## [tau protein] kinase (gsk3ab), Danio rerio

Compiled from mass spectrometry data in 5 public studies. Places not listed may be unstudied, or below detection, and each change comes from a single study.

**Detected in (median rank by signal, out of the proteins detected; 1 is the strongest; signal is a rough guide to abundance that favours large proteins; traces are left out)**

  ventricle [rank 1500 of 5000 (1 study)]
  atrium [rank 1900 of 5300 (1 study)]
  liver [rank 2100 of 5200 (1 study)]
  larval trunk [rank 2500 of 5700 (1 study)]
  PAC2 cells [rank 3300 of 6400 (1 study)]
  sperm [rank 3100 of 4700 (1 study)]